# Rattus norvegicus Slc11a2 Natural resistance-associated macrophage protein 2

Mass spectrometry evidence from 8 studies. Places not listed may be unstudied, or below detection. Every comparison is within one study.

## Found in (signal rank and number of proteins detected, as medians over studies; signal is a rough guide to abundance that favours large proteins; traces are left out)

• spinal cord  rank 1800 of 7100 (1 study)
• cardiomyocytes  rank 2700 of 4000 (1 study)
• testis  rank 3800 of 5600 (1 study)
• INS-1E cells  rank 5400 of 10000 (1 study)
• bone marrow mesenchymal stromal cells  rank 4700 of 7300 (1 study)

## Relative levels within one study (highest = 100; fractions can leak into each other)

• angiotumoroids 100, microvascular fragment spheroids 76, tumor cell spheroids 21
• fractions of INS-1E cells: membranes 100, nucleus 82, whole 51, cytoplasm 5

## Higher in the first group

• angiotumoroids of primary rat breast tumor cells co-cultured with adipose-derived microvascular fragments in low-attachment culture vs spheroids of primary rat breast tumor cells grown in low-attachment culture | angiotumoroid (tumor cells plus microvascular fragments) vs tumor cell spheroid | 4.3-fold (n=4)
• lung tissue of rats | 3 h after oleic acid vs before treatment | 2.8-fold (n=3)
• lung tissue of rats | 6 h after oleic acid vs before treatment | 2.5-fold (n=3)

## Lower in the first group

• membrane-enriched fraction of rat L6 myoblast cell line differentiated into myotubes | 7-day myotubes vs undifferentiated myoblasts | 1.7-fold (n=3)

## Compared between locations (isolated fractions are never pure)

• Rattus norvegicus INS-1E cells | cytoplasm vs total lysate | 14-fold lower (n=3)
• Rattus norvegicus INS-1E cells | membrane fraction vs total lysate | 1.6-fold higher (n=3)
• Rattus norvegicus INS-1E cells | nucleus vs total lysate | 1.6-fold higher (n=3)